== Equus caballus ubiquitin protein ligase E3 component n-recognin 4 (UBR4) ==

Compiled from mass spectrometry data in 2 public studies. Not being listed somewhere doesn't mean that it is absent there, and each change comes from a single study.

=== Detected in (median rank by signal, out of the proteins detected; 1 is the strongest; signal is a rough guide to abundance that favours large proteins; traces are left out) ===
  right atrium | no. 1100 of 4800 (1 study)
  left ventricle | no. 1100 of 4500 (1 study)
  right ventricle | no. 1100 of 4600 (1 study)
  left atrium | no. 1300 of 4500 (1 study)
  myofibroblasts | no. 1100 of 3200 (1 study)